**Homo sapiens SIPA1L1 (Signal-induced proliferation-associated 1-like protein 1) [O43166] (entries 1 to 294 of 589)**

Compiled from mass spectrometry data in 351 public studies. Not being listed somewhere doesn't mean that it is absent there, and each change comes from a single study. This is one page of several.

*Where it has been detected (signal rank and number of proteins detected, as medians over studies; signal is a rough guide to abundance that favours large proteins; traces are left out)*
• anterior lens capsule  rank 130 of 5500 (1 study)
• bone marrow mesenchymal progenitor cells  rank 270 of 3500 (1 study)
• prefrontal cortex  rank 870 of 8500 (1 study)
• lens  rank 300 of 980 (1 study)
• fibroblasts  rank 810 of 7000 (2 studies, 570 to 1100)
• mesangial cells  rank 800 of 6800 (1 study)
• T-REx-293 cells  rank 1000 of 8900 (1 study)
• lung microvascular endothelial cells  rank 740 of 4600 (1 study)
• fibroblasts (Homo sapiens with Murine respirovirus)  rank 1000 of 7300 (1 study)
• mesenchymal stem cells  rank 990 of 6900 (2 studies, 830 to 1200)
• foreskin fibroblasts  rank 1100 of 7200 (1 study)
• iPSC-derived astrocytes (Homo sapiens with JC polyomavirus)  rank 1200 of 7600 (1 study)
• RC-K8 cells  rank 1200 of 7800 (1 study)
• fibroblasts (Homo sapiens with Human betaherpesvirus 5)  rank 1200 of 6900 (1 study)
• ARPE-19 cells  rank 1300 of 8300 (1 study)
• SU.86.86 cells  rank 1400 of 7900 (1 study)
• white matter  rank 1500 of 6900 (1 study)
• GSC456 glioblastoma stem cells  rank 1600 of 7000 (1 study)
• CA1 region of hippocampus  rank 1400 of 5300 (1 study)
• HFFF-TERT fibroblasts (Homo sapiens with Human betaherpesvirus 5)  rank 1500 of 6200 (1 study)
• urothelial cells (Homo sapiens with BK polyomavirus)  rank 1700 of 7500 (1 study)
• N/TERT-1 keratinocytes  rank 1600 of 6900 (1 study)
• urothelial cells  rank 1700 of 7500 (1 study)
• osteoblasts  rank 1700 of 7100 (1 study)
• renal proximal tubular epithelial cells  rank 1800 of 7500 (1 study)
• entorhinal cortex  rank 1400 of 4800 (1 study)
• HT-1080 cells  rank 1900 of 8500 (2 studies, 1800 to 2100)
• renal proximal tubular epithelial cells (Homo sapiens with BK polyomavirus)  rank 1800 of 7500 (1 study)
• LS180 cells  rank 2200 of 11000 (1 study)
• embryoid bodies  rank 1800 of 7200 (1 study)
• perirhinal cortex  rank 1500 of 4900 (1 study)
• bone marrow mesenchymal stem cells  rank 1700 of 5500 (2 studies, 1200 to 2100)
• cervical squamous cell carcinoma cells  rank 1900 of 6300 (1 study)
• valve interstitial cells  rank 2100 of 7600 (1 study)
• bone marrow mesenchymal stromal cells  rank 1800 of 5800 (1 study)
• myoblasts  rank 1500 of 3400 (1 study)
• iPSC-derived retinal pigment epithelium  rank 2200 of 7600 (1 study)
• neuroepithelial stem cells  rank 1500 of 3200 (1 study)
• SCaBER cells  rank 1900 of 5400 (1 study)
• myoblasts (Homo sapiens with Zika virus)  rank 1500 of 3300 (1 study)
• SCC13 cells  rank 1800 of 4400 (1 study)
• HFFF2 cells  rank 2300 of 6700 (1 study)
• hippocampus  rank 1800 of 4200 (3 studies, 1200 to 2100)
• bronchial epithelial cells (Homo sapiens with Severe acute respiratory syndrome-related coronavirus)  rank 2000 of 5400 (1 study)
• bronchial epithelial cells (Homo sapiens with Severe acute respiratory syndrome coronavirus 2)  rank 2000 of 5400 (1 study)
• 1BR3-hTERT cells  rank 2400 of 7400 (1 study)
• kidney tubular epithelial cells  rank 2700 of 9200 (1 study)
• motor cortex  rank 1600 of 3000 (1 study)
• LM2 cells  rank 2500 of 7400 (1 study)
• ERα-CALUX cells  rank 2000 of 4700 (1 study)
• bronchial epithelial cells  rank 2200 of 5500 (1 study)
• cancer-associated fibroblasts  rank 2400 of 6400 (1 study)
• HFFF-TERT fibroblasts (Homo sapiens with Vaccinia virus)  rank 2500 of 6900 (2 studies, 1500 to 3400)
• RKO cells  rank 2500 of 7000 (5 studies, 2200 to 3100)
• soleus muscle  rank 2300 of 5800 (1 study)
• HFFF-TERT fibroblasts  rank 2500 of 6900 (2 studies, 1500 to 3400)
• osteosarcoma cells  rank 2500 of 7100 (1 study)
• UPMM3 cells  rank 1700 of 3200 (1 study)
• monocyte-derived macrophages  rank 2200 of 5000 (2 studies, 300 to 4000)
• BT-20 cells  rank 2800 of 8100 (1 study)
• meibomian gland carcinoma cells  rank 1900 of 3800 (1 study)
• AML cells  rank 2500 of 6600 (1 study)
• pancreatic neuroendocrine neoplasm  rank 2600 of 7000 (1 study)
• A431 cells  rank 2800 of 8000 (2 studies, 2400 to 3300)
• PC-3 cells  rank 2500 of 6400 (7 studies, 1500 to 4100)
• giant cell tumor of bone cells  rank 2700 of 7000 (1 study)
• HFF-1 cells  rank 2700 of 7200 (2 studies, 2200 to 3200)
• mature monocyte-derived dendritic cells (Homo sapiens with human herpesvirus 1)  rank 2000 of 3800 (1 study)
• embryonic stem cells  rank 2900 of 8000 (4 studies, 2100 to 4000)
• TIG-3 cells  rank 2600 of 6700 (1 study)
• U2OS cells  rank 2800 of 7500 (8 studies, middle half 2400 to 3300)
• MRC-5 cells  rank 2500 of 5900 (1 study)
• monocyte-derived mature dendritic cells (Homo sapiens with Human alphaherpesvirus 1)  rank 2000 of 3900 (1 study)
• NCI-H660 cells  rank 3200 of 9500 (1 study)
• T2 cells  rank 2300 of 4700 (1 study)
• HBEC3-KT cells  rank 2300 of 4600 (1 study)
• proximal tubular epithelial cells  rank 2600 of 6400 (1 study)
• DAOY cells  rank 2800 of 7000 (1 study)
• induced hepatocytes  rank 2500 of 5900 (1 study)
• Ishikawa cells  rank 2800 of 6800 (1 study)
• JJN-3 cells  rank 3100 of 8400 (1 study)
• blood neutrophils  rank 2400 of 5000 (1 study)
• iPSC-derived astrocytes  rank 2800 of 6800 (4 studies, 1800 to 4200)
• peripheral blood mononuclear cells  rank 2600 of 5500 (2 studies, 1500 to 3700)
• cultured breast cell line  rank 2900 of 6900 (1 study)
• NCI-H1975 cells  rank 3100 of 7900 (1 study)
• BT-549 cells  rank 2900 of 7000 (3 studies, 2000 to 4200)
• HFFF-TERT fibroblasts (Homo sapiens with human cytomegalovirus)  rank 2600 of 5800 (1 study)
• A673 cells  rank 2800 of 6300 (1 study)
• cerebral cortex  rank 2600 of 5500 (3 studies, 2200 to 2600)
• Ewing sarcoma cells  rank 3000 of 7300 (1 study)
• MRC-5 cells (Homo sapiens with Simian adenovirus Y25 with Severe acute respiratory syndrome coronavirus 2)  rank 2700 of 5900 (1 study)
• mature monocyte-derived dendritic cells  rank 2200 of 3800 (1 study)
• trophoblast stem cells  rank 2400 of 4400 (1 study)
• Hs 578T cells  rank 2700 of 5600 (2 studies, 2500 to 2900)
• monocyte-derived mature dendritic cells  rank 2200 of 3900 (1 study)
• KYSE-270 cells  rank 3300 of 8300 (1 study)
• MDA-MB-231 cells  rank 2900 of 6400 (12 studies, middle half 2100 to 3700)
• cholangiocytes  rank 3100 of 7500 (1 study)
• synovial fibroblasts  rank 2900 of 6000 (1 study)
• SiHa cells (Homo sapiens with Human papillomavirus type 16)  rank 2400 of 3900 (1 study)
• dentate gyrus  rank 2700 of 4900 (1 study)
• glioblastoma tumor  rank 2200 of 3100 (1 study)
• HFF-1 cells (Homo sapiens with Human betaherpesvirus 5)  rank 2800 of 5100 (1 study)
• synovial membrane  rank 3200 of 7000 (1 study)
• neutrophils  rank 2200 of 3200 (1 study)
• MDA-MB-468 cells  rank 4000 of 11000 (1 study)
• pancreatic stroma  rank 2900 of 5300 (1 study)
• SW1990 cells  rank 3300 of 7000 (1 study)
• KM12 cells  rank 3200 of 6700 (1 study)
• tumor  rank 3100 of 6200 (1 study)
• MOLT-4 cells  rank 2800 of 5000 (1 study)
• BLM cells  rank 3500 of 7700 (1 study)
• A549 cells (Homo sapiens with Influenza A virus)  rank 3800 of 8800 (2 studies, 3600 to 4000)
• kidney  rank 3200 of 6400 (1 study)
• MCF7 cells  rank 3300 of 6500 (12 studies, middle half 1900 to 3800)
• OVCAR-3 cells  rank 3800 of 8700 (2 studies, 3700 to 3900)
• H1299 cells  rank 3600 of 7500 (2 studies, 1800 to 5400)
• K562 cells  rank 3700 of 8100 (3 studies, 3200 to 5200)
• skin-derived mast cells  rank 2600 of 4100 (1 study)
• articular chondrocytes  rank 3500 of 7200 (1 study)
• coronary artery smooth muscle cells  rank 2600 of 3800 (1 study)
• SK-MEL-28 cells  rank 4300 of 11000 (1 study)
• Caco-2 cells (Homo sapiens with Severe acute respiratory syndrome coronavirus 2)  rank 3000 of 5200 (3 studies, 2800 to 4400)
• heart left ventricle  rank 3100 of 5500 (1 study)
• monocyte-derived mature dendritic cells (Homo sapiens with Human alphaherpesvirus 2)  rank 2600 of 3900 (1 study)
• iPSC-derived neural cells  rank 3800 of 8300 (1 study)
• MCF7 and T47D cells  rank 3600 of 7400 (1 study)
• LNCaP cells  rank 4000 of 8800 (1 study)
• DLD-1 cells  rank 3400 of 6600 (5 studies, 1500 to 4100)
• kidney tubules  rank 3000 of 5000 (1 study)
• iPSC-derived microglia  rank 3500 of 6700 (2 studies, 2300 to 4700)
• MDA-MB-231-LM2 cells  rank 3200 of 5600 (1 study)
• mature monocyte-derived dendritic cells (Homo sapiens with human herpesvirus 2)  rank 2700 of 3800 (1 study)
• U-87 MG cells  rank 3700 of 7400 (1 study)
• glioblastoma cells  rank 4000 of 8700 (2 studies)
• temporal cortex  rank 3200 of 5300 (1 study)
• 1321N1 cells  rank 4500 of 11000 (1 study)
• liver  rank 3400 of 6300 (2 studies, 2700 to 4200)
• iPSC-derived macrophages  rank 3700 of 7200 (2 studies, 3400 to 3900)
• brain  rank 3000 of 4900 (2 studies, 2600 to 3500)
• gastric cancer cell lines  rank 3800 of 7500 (1 study)
• BJ-5ta cells  rank 3500 of 6400 (1 study)
• astrocytes  rank 3300 of 5600 (1 study)
• induced pluripotent stem cells  rank 3800 of 7700 (10 studies, middle half 2900 to 4800)
• germinal vesicle oocytes  rank 3400 of 6000 (1 study)
• 22Rv1 cells  rank 3700 of 7300 (1 study)
• hepatic stellate cells  rank 3500 of 6400 (1 study)
• HPAC cells  rank 3400 of 6100 (1 study)
• kidney tubulointerstitium  rank 3600 of 6800 (1 study)
• KM12L4a cells  rank 3300 of 5600 (1 study)
• CD4+ T cells  rank 3900 of 7700 (1 study)
• LS1034 cells  rank 3900 of 7900 (1 study)
• Panc 10.05 cells  rank 3300 of 5500 (1 study)
• luminal progenitor cells  rank 3400 of 5800 (1 study)
• 2-cell embryo  rank 3500 of 6100 (1 study)
• SH-SY5Y cells  rank 4100 of 8600 (8 studies, middle half 3600 to 5000)
• SUM159PT cells  rank 3600 of 6400 (3 studies, 3300 to 4100)
• lung  rank 4400 of 9800 (2 studies, 4300 to 4600)
• dermal fibroblasts  rank 3400 of 5900 (3 studies, 2200 to 3800)
• BT-474 cells  rank 3900 of 7300 (2 studies, 2700 to 5000)
• HEK293T cells  rank 3600 of 6300 (5 studies, 1700 to 5800)
• U937 cells  rank 3800 of 7300 (1 study)
• CD34+ hematopoietic stem/progenitor cells  rank 3800 of 7000 (1 study)
• Merkel cell carcinoma xenograft tumor (Homo sapiens with Mus musculus)  rank 4700 of 11000 (1 study)
• bladder cancer cell lines  rank 3200 of 4900 (1 study)
• Huh7 cells  rank 4000 of 7600 (3 studies, 3700 to 4000)
• astrocytes (Homo sapiens with Severe acute respiratory syndrome coronavirus 2)  rank 3400 of 5600 (1 study)
• Jurkat cells  rank 4000 of 7600 (4 studies, 1300 to 4500)
• cancer cell lines  rank 3800 of 6900 (2 studies, 3500 to 4100)
• KM12C cells  rank 3800 of 6800 (1 study)
• astrocytes (Homo sapiens with Human immunodeficiency virus 1 with Severe acute respiratory syndrome coronavirus 2)  rank 3500 of 5600 (1 study)
• OCI-Ly1 cells  rank 4200 of 7900 (1 study)
• MCF10A cells  rank 3900 of 6800 (4 studies, 3100 to 4700)
• SK-MEL-2 cells  rank 4200 of 8000 (1 study)
• SK-BR-3 cells  rank 3500 of 5600 (1 study)
• tumor pericytes  rank 3500 of 5600 (1 study)
• myotubes  rank 3300 of 4800 (1 study)
• Huh7 cells (Homo sapiens with Severe acute respiratory syndrome coronavirus 2)  rank 4100 of 7600 (1 study)
• trophectoderm-like cells  rank 4400 of 8600 (1 study)
• Huh7 cells (Homo sapiens with MERS coronavirus)  rank 3900 of 6900 (1 study)
• PSN1 cells  rank 4500 of 8900 (1 study)
• organotypic epidermis  rank 3900 of 6700 (1 study)
• differentiated neural progenitor cells  rank 3700 of 5900 (1 study)
• Huh7 cells (Homo sapiens with SARS coronavirus)  rank 3900 of 6500 (1 study)
• GP2d cells  rank 4000 of 6700 (1 study)
• SEM cells  rank 4400 of 8100 (1 study)
• HCT116 cells  rank 4200 of 7600 (10 studies, middle half 3700 to 4500)
• A549 cells  rank 4400 of 8300 (4 studies, 3500 to 6100)
• aortic smooth muscle cells  rank 3500 of 5300 (1 study)
• OV231 cells  rank 4100 of 7200 (1 study)
• DKFZ-BT40 cells  rank 3700 of 5600 (1 study)
• K029A cells  rank 4000 of 6600 (1 study)
• LPS141 cells  rank 4400 of 8200 (1 study)
• SaOS-2 cells  rank 4100 of 7000 (1 study)
• A2780 cells  rank 4200 of 7300 (1 study)
• esophagus  rank 3800 of 6000 (1 study)
• HT-29 cells  rank 4500 of 8300 (4 studies, 3000 to 5900)
• SK-MEL-147 cells  rank 4400 of 8000 (1 study)
• H441 cells  rank 4400 of 7700 (2 studies, 4200 to 4600)
• VL-17A cells  rank 3900 of 6100 (1 study)
• LNCaP AI cells  rank 4100 of 6700 (1 study)
• MIA PaCa-2 cells  rank 3900 of 6100 (1 study)
• pancreatic tumor  rank 4600 of 8200 (2 studies, 4100 to 5000)
• KM12SM cells  rank 4100 of 6700 (1 study)
• pancreatic cancer cells  rank 4000 of 6300 (1 study)
• Calu-3 cells  rank 4300 of 7400 (1 study)
• cultured cancer cells  rank 4600 of 8300 (1 study)
• kidney cortex  rank 4000 of 6200 (1 study)
• T47D cells  rank 3800 of 5600 (3 studies, 2900 to 4400)
• MFM223 and MDA-MB-231 cells  rank 4300 of 6900 (1 study)
• mammary xenograft tumor (Homo sapiens with Mus musculus)  rank 4600 of 8100 (1 study)
• SW480 cells  rank 4700 of 8200 (4 studies, 3800 to 5800)
• 293T cells  rank 4500 of 7600 (1 study)
• HaCaT cells  rank 4900 of 9000 (2 studies, 4100 to 5800)
• 293T cells (Homo sapiens with Severe acute respiratory syndrome coronavirus 2)  rank 4500 of 7600 (1 study)
• NCI-H1568 cells  rank 4400 of 7200 (1 study)
• head and neck squamous cell carcinoma tumor  rank 5000 of 9200 (1 study)
• Ramos cells  rank 4300 of 6800 (1 study)
• colorectal tumor  rank 4700 of 8000 (2 studies, 3900 to 5400)
• DKFZ-BT66 cells  rank 3900 of 5700 (1 study)
• liver spheroids  rank 4000 of 5900 (1 study)
• SET-2 cells  rank 4100 of 5900 (1 study)
• NB1 cells  rank 4900 of 8300 (2 studies, 4100 to 5600)
• Calu-3 cells (Homo sapiens with Severe acute respiratory syndrome coronavirus 2)  rank 4600 of 7400 (1 study)
• NCI-H2030 cells  rank 4200 of 6200 (1 study)
• NALM-6 cells  rank 4900 of 8100 (1 study)
• Caco-2 cells  rank 4500 of 6800 (3 studies, 3000 to 4600)
• HAP1 cells  rank 5200 of 9000 (2 studies, 4800 to 5500)
• MM.1S cells  rank 5000 of 8300 (1 study)
• cardiac organoids  rank 4500 of 6600 (1 study)
• NCI-H929 cells  rank 5100 of 8500 (1 study)
• OV81.2 cells  rank 4700 of 7200 (1 study)
• HFFF2 cells (Homo sapiens with Human betaherpesvirus 5)  rank 4600 of 6800 (1 study)
• hTERT RPE-1 cells  rank 5000 of 7800 (2 studies, 4100 to 5900)
• colon organoids  rank 4700 of 6800 (1 study)
• liver sinusoidal endothelial cells  rank 4700 of 6800 (1 study)
• iPSC-derived cardiomyocytes  rank 5300 of 8800 (2 studies, 4500 to 6200)
• SNU-C5 cells  rank 5100 of 8000 (1 study)
• HEK293 cells  rank 5300 of 8700 (5 studies, 1900 to 5900)
• SNU-C5 cells (Homo sapiens with Escherichia coli)  rank 5500 of 9100 (1 study)
• prostate cancer cells  rank 5700 of 9600 (1 study)
• prostate cancer organoids  rank 4900 of 7100 (1 study)
• BE(2)-C cells  rank 5200 of 7400 (1 study)
• lymphoma cell lines  rank 5800 of 9100 (1 study)
• SW620 cells  rank 5400 of 7900 (1 study)
• lentoid bodies  rank 5700 of 8700 (1 study)
• HepG2 cells  rank 5900 of 8900 (2 studies, 5100 to 6600)
• A375 cells  rank 6000 of 9000 (1 study)
• D283 Med cells  rank 6300 of 9600 (1 study)
• KCNR cells  rank 6000 of 8700 (1 study)

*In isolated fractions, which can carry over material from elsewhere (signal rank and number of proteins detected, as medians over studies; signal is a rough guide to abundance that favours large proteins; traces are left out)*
• PC-3 cells, membranes  rank 340 of 4600 (1 study)
• angular gyrus, sarkosyl-insoluble fraction  rank 670 of 7500 (1 study)
• MDA-MB-231 cells, mitochondria  rank 530 of 2100 (1 study)
• fibroblasts, nucleus (Homo sapiens with Murine respirovirus)  rank 1200 of 6600 (1 study)
• U2OS cells, chromatin  rank 990 of 4100 (2 studies, 670 to 1300)
• fibroblasts, nucleus  rank 1300 of 6600 (1 study)
• H1299 cells, nuclear inclusions  rank 920 of 3300 (1 study)
• retina, lysis buffer extract  rank 1200 of 4400 (1 study)
• Huh7 cells, nucleus  rank 1200 of 4200 (1 study)
• cerebral cortex, synaptoneurosomes  rank 1500 of 5400 (1 study)
• iPSC-derived cardiac fibroblast matrix, decellularized extracellular matrix  rank 1500 of 5700 (1 study)
• fibroblasts, organelles (Homo sapiens with Murine respirovirus)  rank 1700 of 6700 (1 study)
• fibroblasts, organelles  rank 1800 of 6700 (1 study)

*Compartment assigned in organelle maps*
• mitochondrion (UniProt gives cytoplasm and cytoskeleton)  NCI-H1975 cells, NCI-H2009 cells

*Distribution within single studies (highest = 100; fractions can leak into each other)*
• thyroid cancer cells 100, upper aerodigestive tract cancer cell lines 84, endometrium cancer cell lines 82, bone cancer cell lines 75, down to haematopoietic and lymphoid cancer cell lines 36
• MCF7 cells 100, LCC2 cells 65, HCC70 cells 62, HCC1937 cells 61, down to HCC1569 cells 41
• MCF7 cells 100, BT-20 cells 92, MDA-MB-157 cells 75, SUM149PT cells 69, down to T47D cells 49
• foreskin fibroblasts 100, induced pluripotent stem cells 64, embryoid bodies 57
• COG-LL-356h cells 100, CCRF-SB cells 89, CCRF-CEM cells 52, NALM-16 cells 49, down to ALL-PO cells 17
• SU.86.86 cells 100, KYSE-270 cells 23, COR-L24 cells 4, TT cells 1
• U2OS cells 100, RPE1 cells 44, HCT116 cells 44, HEK293T cells 29
• A431 cells 100, NCI-H2030 cells 65, NCI-H1975 cells 62, MCF7 cells 51, down to K562 cells 18
• SW1990 cells 100, HPAC cells 88, Panc 10.05 cells 87, MIA PaCa-2 cells 56, down to PANC-1 cells 9
• fractions of neural stem cells: nucleus 100, whole 42, cytosol 29

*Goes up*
• nsp15 H235A EndoU mutant vs wild-type SARS-CoV-2 (48 h), in human stem cell-derived lung alveolar type II epithelial cells: 3.4x (n=3)
• 120 days of differentiation vs undifferentiated stem cells, in human neocortex-derived neuroepithelial stem cell cultures: 2.6x (n=2)
• YRDC knockdown vs control knockdown, both in high threonine medium, in human GSC456 glioblastoma stem cells: 1.6x (n=4)
• miR-195-5p mimic vs negative control mimic, in human HCT116 colorectal cancer cells: 2.8x (n=3)
• narciclasine (24 h) vs DMSO, in human HMC3 microglial cells: 1.5x (n=3)
• induced hepatocytes vs iPSCs, both control, in induced hepatocytes differentiated from human iPSCs in culture vs human induced pluripotent stem cells: 2.2x (n=5)
• day 1 vs day 0 of neuronal differentiation, in H9 human embryonic stem cells differentiating into induced neurons by NGN2 induction: 2.1x (n=2)
• day 2 vs day 0 of neuronal differentiation, in H9 human embryonic stem cells differentiating into induced neurons by NGN2 induction: 2x (n=2)
• pro-fibrotic conditions (no bFGF, higher seeding density) vs control (bFGF), in decellularized extracellular matrix deposited by iPSC-derived cardiac fibroblasts: 2.9x (n=3)
• imatinib-resistant ImR vs parental K562, both drug-free, in human K562 chronic myeloid leukemia cells and their imatinib-resistant derivative ImR: 1.6x (n=4)
• TGF-β1 (10 days) vs untreated, in human MCF10A cells: 1.5x (n=2)
• long-term estrogen-deprived (LTED) vs parental, both serum-starved and unstimulated, in human MCF7 breast cancer cells: 2.2x (n=3)
• tamoxifen-resistant (TAMR) vs parental, both serum-starved and unstimulated, in human MCF7 breast cancer cells: 1.6x (n=3)
• long-term estrogen-deprived (LTED) cells in their own estrogen-free medium vs parental cells in normal medium, in human MCF7 breast cancer cells: 3.1x (n=3)
• long-term estrogen deprivation vs parental regular medium, in human MCF7 breast cancer cells: 3.1x (n=3)
• YKL-06-102 (24 h) vs DMSO, in human MM.1S multiple myeloma cells: 1.3x (n=2)
• M1 polarization (LPS + IFN-gamma) vs M2 polarization (IL-4 + IL-13), in in vitro polarized macrophages derived from blood monocytes of healthy donors: 4.8x (n=3)
• long-term zinc treatment vs untreated, in human PC-3 prostate cancer cells: 2.7x (n=3)
• PC3 prostate cancer cells vs benign RWPE-1 cells, both in MEM, in human PC3 prostate cancer cells vs human RWPE-1 benign prostate epithelial cells: 3.8x (n=3)